## Proteins in mouse soleus muscle extract depleted of acto-myosin (1 to 338 of 1355)

Soleus muscles from mice were lysed in a high-salt buffer, and the acto-myosin components were precipitated so that less abundant soluble and membrane-associated proteins could be measured. The material pools control mice with mice lacking obscurin, its homolog Obsl1 (removed only in skeletal muscle), or both. Obscurin, a giant sarcomeric protein, and its smaller homolog Obsl1 help organise the sarcoplasmic reticulum and the muscle membrane.

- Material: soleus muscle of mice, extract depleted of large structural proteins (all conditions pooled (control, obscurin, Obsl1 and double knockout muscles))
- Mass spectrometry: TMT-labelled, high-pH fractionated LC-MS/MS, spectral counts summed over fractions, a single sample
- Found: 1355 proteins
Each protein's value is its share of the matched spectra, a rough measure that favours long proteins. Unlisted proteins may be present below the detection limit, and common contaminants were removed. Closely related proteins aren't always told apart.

creatine kinase M-type (gi|6671762): 2.8%; ATP synthase subunit beta, mitochondrial precursor (gi|31980648): 2%; ATP synthase subunit alpha, mitochondrial precursor (gi|6680748): 1.7%; myosin-2 (gi|205830428): 1.6%; filamin-C isoform 2 (gi|901694068): 1.5%; aconitate hydratase, mitochondrial precursor (gi|18079339): 1.3%; carbonic anhydrase 3 (gi|31982861): 1.2%; glycogen phosphorylase, muscle form (gi|6755256): 1.2%.
pyruvate kinase PKM isoform M1 (gi|359807367): 1.1%; sarcoplasmic/endoplasmic reticulum calcium ATPase 2 isoform a (gi|6806903): 1%; creatine kinase S-type, mitochondrial precursor (gi|38259206): 1%; beta-enolase (gi|209862931): 0.96%; actin, alpha skeletal muscle (gi|33563240): 0.93%; myosin regulatory light chain 2, ventricular/cardiac muscle isoform (gi|153791853): 0.89%; malate dehydrogenase, mitochondrial precursor (gi|31982186): 0.88%; aspartate aminotransferase, mitochondrial (gi|6754036): 0.79%.
3-ketoacyl-CoA thiolase, mitochondrial (gi|29126205): 0.69%; myosin-7 isoform X1 (gi|1039745483): 0.67%; L-lactate dehydrogenase B chain isoform Ldhb (gi|6678674): 0.67%; very long-chain specific acyl-CoA dehydrogenase, mitochondrial precursor (gi|23956084): 0.67%; fatty acid-binding protein, heart (gi|6753810): 0.66%; phosphoglycerate kinase 1 (gi|70778976): 0.63%; isocitrate dehydrogenase (gi|225579033): 0.62%; heat shock cognate 71 kDa protein (gi|31981690): 0.61%.
ADP/ATP translocase 1 (gi|148747424): 0.61%; LIM domain-binding protein 3 isoform X3 (gi|568987690): 0.58%; sodium/potassium-transporting ATPase subunit alpha-2 precursor (gi|30409956): 0.58%; four and a half LIM domains protein 1 isoform 2 (gi|116517336): 0.58%; annexin A6 isoform b (gi|158966670): 0.57%; 2-oxoglutarate dehydrogenase, mitochondrial isoform 3 (gi|356582489): 0.57%; voltage-dependent anion-selective channel protein 1 isoform X1 (gi|1039736956): 0.56%; heat shock protein HSP 90-beta (gi|40556608): 0.55%.
trifunctional enzyme subunit alpha, mitochondrial precursor (gi|33859811): 0.55%; adenylate kinase isoenzyme 1 isoform 1 (gi|10946936): 0.49%; phosphoglucomutase-2 (gi|227330633): 0.48%; cytochrome b-c1 complex subunit 1, mitochondrial precursor (gi|46593021): 0.48%; succinyl-CoA ligase (gi|46849708): 0.47%; calsequestrin-1 precursor (gi|227430322): 0.47%; trifunctional enzyme subunit beta, mitochondrial isoform X1 (gi|1039771202): 0.46%; malate dehydrogenase, cytoplasmic isoform Mdh1 (gi|254540027): 0.46%.
L-lactate dehydrogenase A chain isoform 2 (gi|257743039): 0.45%; cytochrome b-c1 complex subunit 2, mitochondrial precursor (gi|22267442): 0.45%; ATP-dependent 6-phosphofructokinase, muscle type (gi|254553344): 0.45%; tubulin beta-4B chain (gi|22165384): 0.44%; pyruvate dehydrogenase E1 component subunit beta, mitochondrial precursor (gi|18152793): 0.44%; long-chain specific acyl-CoA dehydrogenase, mitochondrial precursor (gi|31982520): 0.44%; fumarate hydratase, mitochondrial precursor (gi|226823367): 0.43%; succinate dehydrogenase [ubiquinone] flavoprotein subunit, mitochondrial precursor (gi|54607098): 0.43%.
NAD(P) transhydrogenase, mitochondrial isoform 2 (gi|819023691): 0.41%; stress-70 protein, mitochondrial (gi|162461907): 0.41%; nascent polypeptide-associated complex subunit alpha isoform a (gi|163965357): 0.41%; pyruvate dehydrogenase E1 component subunit alpha, somatic form, mitochondrial precursor (gi|6679261): 0.4%; long-chain-fatty-acid--CoA ligase 1 isoform X1 (gi|1039782744): 0.39%; triosephosphate isomerase (gi|226958349): 0.39%; citrate synthase, mitochondrial precursor (gi|13385942): 0.38%; aspartate aminotransferase, cytoplasmic (gi|160298209): 0.38%.
NADH-ubiquinone oxidoreductase 75 kDa subunit, mitochondrial precursor (gi|229892316): 0.36%; electron transfer flavoprotein subunit alpha, mitochondrial (gi|227500281): 0.36%; UTP--glucose-1-phosphate uridylyltransferase isoform 1 (gi|21314832): 0.35%; transitional endoplasmic reticulum ATPase (gi|225543319): 0.35%; acetyl-CoA acetyltransferase, mitochondrial precursor (gi|21450129): 0.34%; glucose-6-phosphate isomerase (gi|254553458): 0.34%; myotilin isoform X1 (gi|569004268): 0.34%; obscurin isoform 1 (gi|345842335): 0.33%.
cytoplasmic dynein 1 heavy chain 1 (gi|134288917): 0.33%; carnitine O-palmitoyltransferase 1, muscle isoform (gi|162287165): 0.33%; myosin-1 isoform X1 (gi|1039735975): 0.33%; myosin regulatory light chain 2, skeletal muscle isoform (gi|7949078): 0.32%; 60 kDa heat shock protein, mitochondrial (gi|183396771): 0.32%; phosphate carrier protein, mitochondrial isoform X1 (gi|568966988): 0.32%; MICOS complex subunit Mic60 isoform 5 (gi|358439544): 0.3%; glycogen debranching enzyme (gi|124486747): 0.3%.
elongation factor 2 (gi|33859482): 0.3%; tubulin alpha-4A chain isoform X1 (gi|568907654): 0.29%; elongation factor 1-alpha 2 (gi|6681273): 0.29%; medium-chain specific acyl-CoA dehydrogenase, mitochondrial precursor (gi|6680618): 0.29%; protein disulfide-isomerase precursor (gi|42415475): 0.28%; calcium-binding mitochondrial carrier protein Aralar1 (gi|27369581): 0.28%; succinyl-CoA:3-ketoacid coenzyme A transferase 1, mitochondrial precursor (gi|18266680): 0.28%; dihydrolipoyllysine-residue acetyltransferase component of pyruvate dehydrogenase complex, mitochondrial (gi|257796245): 0.28%.
NADH dehydrogenase [ubiquinone] iron-sulfur protein 2, mitochondrial precursor (gi|23346461): 0.27%; ATP synthase F(0) complex subunit B1, mitochondrial isoform 2 (gi|754170607): 0.27%; protein NDRG2 isoform X1 (gi|1039746309): 0.27%; isocitrate dehydrogenase (gi|18250284): 0.26%; polymerase I and transcript release factor (gi|6679567): 0.26%; myoglobin (gi|21359820): 0.26%; glycogen [starch] synthase, muscle (gi|31560022): 0.26%; phosphoglycerate mutase 2 (gi|9256624): 0.26%.
serotransferrin precursor (gi|20330802): 0.25%; heat shock 70 kDa protein 4 (gi|112293266): 0.25%; alpha-crystallin B chain isoform X1 (gi|568958767): 0.25%; protein DJ-1 (gi|55741460): 0.25%; alpha-1-antitrypsin 1-4 isoform X1 (gi|1039800773): 0.25%; tropomyosin alpha-1 chain isoform Tpm1.1st (gi|256000780): 0.25%; LIM and cysteine-rich domains protein 1 (gi|21450157): 0.24%; myomesin-3 (gi|147906795): 0.24%.
dihydrolipoyl dehydrogenase, mitochondrial precursor (gi|31982856): 0.24%; myomesin-2 (gi|170763465): 0.24%; short-chain specific acyl-CoA dehydrogenase, mitochondrial precursor (gi|31982522): 0.24%; hemoglobin alpha, adult chain 2 (gi|145301549): 0.24%; ubiquitin-like modifier-activating enzyme 1 isoform 2 (gi|209862989): 0.23%; fibrillin-1 preproprotein (gi|118197277): 0.23%; aldehyde dehydrogenase, mitochondrial isoform 1 precursor (gi|6753036): 0.23%; calsequestrin-2 precursor (gi|157951700): 0.23%.
78 kDa glucose-regulated protein precursor (gi|254540166): 0.23%; serine protease inhibitor A3K precursor (gi|148747546): 0.22%; cytochrome c oxidase subunit 4 isoform 1, mitochondrial isoform 2 (gi|649572215): 0.21%; tripartite motif-containing protein 72 (gi|121247302): 0.21%; ATP synthase subunit gamma, mitochondrial isoform a (gi|163838641): 0.21%; adenylosuccinate synthetase isozyme 1 (gi|6671519): 0.19%; electron transfer flavoprotein-ubiquinone oxidoreductase, mitochondrial precursor (gi|254588014): 0.19%; parvalbumin alpha (gi|31980767): 0.19%.
glutamate dehydrogenase 1, mitochondrial precursor (gi|6680027): 0.19%; NADH dehydrogenase [ubiquinone] 1 alpha subcomplex subunit 13 isoform X5 (gi|1039790587): 0.19%; sarcalumenin precursor (gi|34328417): 0.19%; NADH dehydrogenase [ubiquinone] flavoprotein 1, mitochondrial precursor (gi|19526814): 0.19%; vinculin (gi|31543942): 0.19%; dihydrolipoyllysine-residue succinyltransferase component of 2-oxoglutarate dehydrogenase complex, mitochondrial (gi|21313536): 0.19%; methylmalonate-semialdehyde dehydrogenase [acylating], mitochondrial isoform 1 precursor (gi|19527258): 0.19%; microtubule-associated protein 4 isoform X1 (gi|1039792197): 0.19%.
electron transfer flavoprotein subunit beta (gi|38142460): 0.18%; alpha-actinin-2 (gi|157951643): 0.18%; moesin (gi|70778915): 0.17%; hydroxyacyl-coenzyme A dehydrogenase, mitochondrial precursor (gi|111038118): 0.17%; isocitrate dehydrogenase (gi|18700024): 0.17%; clathrin heavy chain 1 (gi|51491845): 0.17%; cytochrome c oxidase subunit II (mitochondrion) (gi|34538601): 0.17%; protein disulfide-isomerase A3 precursor (gi|112293264): 0.17%.
neuroblast differentiation-associated protein AHNAK isoform X1 (gi|569007628): 0.17%; fatty acid-binding protein, adipocyte (gi|14149635): 0.16%; spectrin alpha chain, non-erythrocytic 1 isoform 2 (gi|295054266): 0.16%; carnitine O-palmitoyltransferase 2, mitochondrial precursor (gi|162138915): 0.16%; serpin B6 isoform a (gi|255759941): 0.16%; 1,4-alpha-glucan-branching enzyme (gi|17975508): 0.16%; vimentin (gi|31982755): 0.16%; kelch-like protein 41 (gi|124487329): 0.15%.
perilipin-4 isoform X2 (gi|569001175): 0.15%; elongation factor 1-gamma (gi|110625979): 0.15%; cytochrome c oxidase subunit I (mitochondrion) (gi|34538600): 0.15%; ATP synthase subunit delta, mitochondrial isoform X1 (gi|1039733922): 0.15%; mesotrypsin precursor (gi|6755891): 0.15%; profilin-1 (gi|6755040): 0.14%; myosin light chain 3 (gi|33563264): 0.14%; PDZ and LIM domain protein 1 (gi|158635992): 0.14%.
striated muscle-specific serine/threonine-protein kinase isoform 1 (gi|153792586): 0.14%; rab GDP dissociation inhibitor beta (gi|116089273): 0.14%; leucine-rich PPR motif-containing protein, mitochondrial precursor (gi|134031976): 0.14%; prelamin-A/C isoform A precursor (gi|162287370): 0.14%; alpha-enolase (gi|158853992): 0.13%; carnitine O-acetyltransferase isoform X1 (gi|568912862): 0.13%; filamin-A isoform 1 (gi|125347376): 0.13%; elongation factor Tu, mitochondrial isoform 1 (gi|27370092): 0.13%.
sodium/potassium-transporting ATPase subunit beta-1 (gi|6753138): 0.13%; pyruvate dehydrogenase protein X component, mitochondrial (gi|28201978): 0.13%; sodium/potassium-transporting ATPase subunit alpha-1 precursor (gi|21450277): 0.13%; histone-lysine N-methyltransferase Smyd1 isoform 1 (gi|236461014): 0.13%; phosphatidylethanolamine-binding protein 1 (gi|84794552): 0.13%; cullin-associated NEDD8-dissociated protein 2 (gi|254692880): 0.13%; tropomyosin alpha-3 chain isoform Tpm3.12st (gi|658132466): 0.13%; glycogenin-1 isoform X1 (gi|568920942): 0.13%.
EH domain-containing protein 2 (gi|55742711): 0.13%; isocitrate dehydrogenase (gi|6680345): 0.12%; cytochrome b-c1 complex subunit Rieske, mitochondrial (gi|13385168): 0.12%; calreticulin precursor (gi|6680836): 0.12%; talin-1 (gi|227116327): 0.12%; 3-hydroxyacyl-CoA dehydrogenase type-2 (gi|61888838): 0.12%; xin actin-binding repeat-containing protein 1 (gi|285002266): 0.12%; succinate dehydrogenase [ubiquinone] iron-sulfur subunit, mitochondrial precursor (gi|34328286): 0.12%.
succinyl-CoA ligase (gi|255958286): 0.12%; 26S proteasome non-ATPase regulatory subunit 2 (gi|19882201): 0.12%; D-beta-hydroxybutyrate dehydrogenase, mitochondrial precursor (gi|170014720): 0.12%; cysteine and glycine-rich protein 3 (gi|311771533): 0.12%; SH3 domain-binding glutamic acid-rich protein (gi|7657558): 0.12%; heat shock protein beta-1 (gi|158937312): 0.12%; NADH dehydrogenase [ubiquinone] 1 alpha subcomplex subunit 10, mitochondrial precursor (gi|13195624): 0.12%; atypical kinase ADCK3, mitochondrial (gi|254028217): 0.12%.
apoptosis-inducing factor 1, mitochondrial isoform 2 (gi|594150372): 0.12%; cytochrome c, somatic (gi|6681095): 0.12%; peroxiredoxin-1 (gi|6754976): 0.11%; rho GDP-dissociation inhibitor 1 (gi|31982030): 0.11%; EH domain-binding protein 1-like protein 1 isoform a (gi|167736351): 0.11%; mitochondrial 2-oxoglutarate/malate carrier protein (gi|21312994): 0.11%; pre-B-cell leukemia transcription factor-interacting protein 1 (gi|22122651): 0.11%; lon protease homolog, mitochondrial precursor (gi|116089322): 0.11%.
selenium-binding protein 1 (gi|22164798): 0.11%; pregnancy zone protein precursor (gi|110347469): 0.11%; transforming acidic coiled-coil-containing protein 2 isoform X2 (gi|1039779406): 0.11%; NADH dehydrogenase [ubiquinone] 1 alpha subcomplex subunit 9, mitochondrial precursor (gi|254692859): 0.11%; synaptophysin-like protein 2 isoform X1 (gi|568921987): 0.11%; catalase (gi|157951741): 0.11%; synaptopodin-2 (gi|226958463): 0.11%; tropomyosin beta chain isoform Tpm2.2st (gi|11875203): 0.11%.
thrombospondin-4 precursor (gi|6755781): 0.11%; acyl-coenzyme A thioesterase 2, mitochondrial precursor (gi|238624114): 0.11%; voltage-dependent anion-selective channel protein 2 (gi|6755965): 0.11%; NADH dehydrogenase [ubiquinone] iron-sulfur protein 4, mitochondrial (gi|281485615): 0.11%; BAG family molecular chaperone regulator 3 (gi|115270960): 0.11%; dysferlin isoform X5 (gi|568941957): 0.11%; decorin preproprotein (gi|299758443): 0.11%; heat shock protein beta-7 (gi|31542970): 0.1%.
annexin A4 (gi|161016799): 0.1%; phosphoglucomutase-like protein 5 (gi|70608166): 0.1%; endoplasmin precursor (gi|6755863): 0.1%; smoothelin-like protein 1 (gi|13195656): 0.1%; dnaJ homolog subfamily A member 4 (gi|11496255): 0.1%; ubiquitin-40S ribosomal protein S27a precursor (gi|13195690): 0.1%; troponin T, fast skeletal muscle isoform X26 (gi|1039777988): 0.1%; ubiquitin carboxyl-terminal hydrolase 5 isoform 2 (gi|1031698836): 0.1%.
aspartyl/asparaginyl beta-hydroxylase isoform 2 (gi|125628654): 0.1%; desmin (gi|33563250): 0.1%; cytochrome c1, heme protein, mitochondrial (gi|13385006): 0.099%; complement component 1 Q subcomponent-binding protein, mitochondrial (gi|112181167): 0.099%; C-_U-editing enzyme APOBEC-2 (gi|6753098): 0.098%; ES1 protein homolog, mitochondrial precursor (gi|20070420): 0.098%; NSFL1 cofactor p47 isoform a (gi|38198665): 0.098%; calumenin isoform 1 precursor (gi|6680840): 0.097%.
aldose reductase (gi|160707894): 0.095%; cartilage oligomeric matrix protein precursor (gi|162287140): 0.095%; voltage-dependent anion-selective channel protein 3 isoform 1 (gi|312222784): 0.093%; troponin C, skeletal muscle (gi|6678371): 0.093%; hydroxysteroid dehydrogenase-like protein 2 isoform 1 (gi|125656150): 0.093%; fibromodulin precursor (gi|10946680): 0.093%; protein-arginine deiminase type-2 (gi|171906557): 0.093%; murinoglobulin-1 precursor (gi|31982171): 0.092%.
myosin-4 (gi|67189167): 0.092%; 26S proteasome non-ATPase regulatory subunit 1 (gi|74315975): 0.091%; calpain-1 catalytic subunit (gi|160333229): 0.091%; glycerol-3-phosphate dehydrogenase (gi|6753966): 0.09%; enoyl-CoA hydratase, mitochondrial precursor (gi|29789289): 0.09%; nicotinamide phosphoribosyltransferase (gi|257153454): 0.088%; bifunctional epoxide hydrolase 2 isoform a (gi|31982393): 0.088%; Y-box-binding protein 3 short isoform (gi|20806532): 0.088%.
dynamin-1-like protein isoform b (gi|71061455): 0.086%; ubiquinone biosynthesis protein COQ9, mitochondrial precursor (gi|33859690): 0.086%; superoxide dismutase (gi|31980762): 0.086%; dihydropyrimidinase-related protein 2 (gi|40254595): 0.085%; cathepsin D precursor (gi|6753556): 0.085%; bifunctional purine biosynthesis protein PURH (gi|227908823): 0.084%; mannose-6-phosphate isomerase (gi|91206392): 0.084%; peroxiredoxin-2 (gi|148747558): 0.083%.
adenylosuccinate lyase (gi|29788764): 0.082%; beta-taxilin (gi|148277080): 0.082%; isovaleryl-CoA dehydrogenase, mitochondrial precursor (gi|9789985): 0.082%; collagen alpha-3(VI) chain isoform 1 precursor (gi|339895744): 0.082%; voltage-dependent calcium channel subunit alpha-2/delta-1 isoform a preproprotein (gi|161086896): 0.082%; protein phosphatase 1 regulatory subunit 3A (gi|144922615): 0.082%; hemopexin precursor (gi|160358829): 0.082%; heat shock 70 kDa protein 1A (gi|124339829): 0.082%.
lumican precursor (gi|160333372): 0.081%; glycine--tRNA ligase (gi|93102417): 0.079%; biglycan preproprotein (gi|20137008): 0.077%; tripeptidyl-peptidase 2 isoform 1 (gi|6678419): 0.077%; eukaryotic translation initiation factor 3 subunit A (gi|146219837): 0.076%; NADH dehydrogenase [ubiquinone] iron-sulfur protein 3, mitochondrial precursor (gi|58037117): 0.076%; protein-cysteine N-palmitoyltransferase HHAT-like protein (gi|251823939): 0.076%; cofilin-2 isoform X1 (gi|568978770): 0.076%.
heterogeneous nuclear ribonucleoproteins A2/B1 isoform X1 (gi|755517048): 0.076%; calmodulin (gi|6680832): 0.075%; superoxide dismutase (gi|45597447): 0.075%; complement C3 preproprotein (gi|126518317): 0.075%; spectrin beta chain, erythrocytic (gi|84490394): 0.074%; delta-1-pyrroline-5-carboxylate dehydrogenase, mitochondrial precursor (gi|225543103): 0.074%; protein phosphatase 1 regulatory subunit 12B isoform X2 (gi|1039729330): 0.074%; heterogeneous nuclear ribonucleoprotein K isoform X1 (gi|568983050): 0.074%.
vacuolar protein sorting-associated protein 35 (gi|13928670): 0.073%; mitochondrial carnitine/acylcarnitine carrier protein (gi|10048462): 0.073%; thioredoxin-dependent peroxide reductase, mitochondrial precursor (gi|6680690): 0.073%; NADH dehydrogenase [ubiquinone] 1 beta subcomplex subunit 8, mitochondrial precursor (gi|13385558): 0.073%; ubiquitin-conjugating enzyme E2 variant 1 isoform 2 (gi|42741690): 0.073%; stress-induced-phosphoprotein 1 (gi|14389431): 0.072%; NADH dehydrogenase [ubiquinone] iron-sulfur protein 7, mitochondrial precursor (gi|21312950): 0.072%; calnexin precursor (gi|160333212): 0.072%.
sorting and assembly machinery component 50 homolog (gi|30519943): 0.072%; cardiomyopathy-associated protein 5 (gi|256773195): 0.071%; pyruvate dehydrogenase phosphatase regulatory subunit, mitochondrial precursor (gi|38142488): 0.071%; actin-related protein 3 (gi|23956222): 0.071%; adenylyl cyclase-associated protein 2 (gi|13385554): 0.071%; cytosolic 5'-nucleotidase 3A isoform 1 (gi|172072627): 0.07%; SH3 and cysteine-rich domain-containing protein 3 (gi|29244166): 0.07%; ankyrin repeat domain-containing protein 2 (gi|9910130): 0.07%.
protein phosphatase 1B isoform 1 (gi|226958354): 0.068%; carbonic anhydrase 2 (gi|157951596): 0.068%; voltage-dependent L-type calcium channel subunit beta-1 isoform D (gi|226693339): 0.068%; EH domain-containing protein 4 (gi|31981592): 0.068%; ATP synthase subunit O, mitochondrial precursor (gi|20070412): 0.068%; glutathione S-transferase Mu 1 (gi|6754084): 0.067%; hexokinase-2 (gi|7305143): 0.067%; methylmalonyl-CoA mutase, mitochondrial precursor (gi|148540106): 0.067%.
major vault protein (gi|239052674): 0.067%; S-formylglutathione hydrolase isoform 2 (gi|13937355): 0.067%; junctophilin-1 (gi|10181140): 0.067%; DNA damage-binding protein 1 isoform X1 (gi|569006320): 0.067%; myristoylated alanine-rich C-kinase substrate (gi|6678768): 0.067%; cadherin-13 isoform X2 (gi|1039781739): 0.067%; thioredoxin-like protein 1 (gi|31543902): 0.066%; reticulon-2 isoform C (gi|70778920): 0.066%.
kelch-like protein 40 (gi|110625935): 0.066%; estradiol 17-beta-dehydrogenase 8 (gi|157951743): 0.066%; 2,4-dienoyl-CoA reductase, mitochondrial precursor (gi|13385680): 0.066%; platelet glycoprotein 4 (gi|227116343): 0.065%; obg-like ATPase 1 isoform a (gi|21313144): 0.065%; prolyl endopeptidase (gi|6755152): 0.065%; kinesin-1 heavy chain (gi|61657921): 0.065%; alcohol dehydrogenase class-3 isoform 1 (gi|31982511): 0.065%.
5-oxoprolinase (gi|23346557): 0.065%; EH domain-containing protein 1 (gi|7106303): 0.064%; cytochrome c oxidase subunit 5B, mitochondrial (gi|112807195): 0.064%; laminin subunit gamma-1 precursor (gi|153791270): 0.064%; isoleucine--tRNA ligase, mitochondrial precursor (gi|38490690): 0.064%; serum deprivation-response protein (gi|20270267): 0.063%; protein ADP-ribosylarginine hydrolase-like protein 1 isoform X1 (gi|1039788776): 0.063%; general vesicular transport factor p115 (gi|23956096): 0.063%.
peroxiredoxin-6 isoform 1 (gi|6671549): 0.063%; nucleolin isoform X1 (gi|568908350): 0.063%; tubulin alpha-8 chain (gi|8394493): 0.063%; fibrinogen alpha chain isoform 1 preproprotein (gi|167555029): 0.063%; integrin alpha-7 (gi|112293269): 0.062%; fatty acid synthase (gi|93102409): 0.062%; poly(rC)-binding protein 1 (gi|6754994): 0.062%; proteasome-associated protein ECM29 homolog (gi|37718970): 0.062%.
isoleucine--tRNA ligase, cytoplasmic (gi|254553372): 0.062%; prolargin precursor (gi|229608920): 0.062%; peptidyl-prolyl cis-trans isomerase A (gi|6679439): 0.062%; pyruvate carboxylase, mitochondrial isoform 2 (gi|251823978): 0.061%; junctophilin-2 (gi|10947010): 0.061%; 3-hydroxyisobutyryl-CoA hydrolase, mitochondrial precursor (gi|22122625): 0.061%; clustered mitochondria protein homolog isoform X1 (gi|1039738465): 0.061%; heat shock protein 75 kDa, mitochondrial precursor (gi|13385998): 0.061%.
mitochondrial pyruvate carrier 2 (gi|21312594): 0.059%; MICOS complex subunit Mic27 isoform 1 precursor (gi|13386062): 0.059%; enoyl-CoA delta isomerase 1, mitochondrial precursor (gi|31981810): 0.059%; cytosol aminopeptidase (gi|255069715): 0.059%; reticulon-4 isoform A (gi|34610235): 0.059%; 26S protease regulatory subunit 4 (gi|6679501): 0.059%; 6-phosphogluconate dehydrogenase, decarboxylating (gi|124486895): 0.058%; membrane primary amine oxidase (gi|6753066): 0.058%.
MICOS complex subunit Mic19 (gi|21313618): 0.058%; PDZ and LIM domain protein 5 isoform X10 (gi|1039764696): 0.058%.

Alongside creatine kinase, many of the most frequently detected proteins are mitochondrial: ATP synthase subunits, aconitase, malate dehydrogenase and fatty acid oxidation enzymes. This fits the oxidative character of the soleus, as does the slow myosin-7 with the ventricular/slow regulatory light chain, which appear next to the type IIa myosin-2.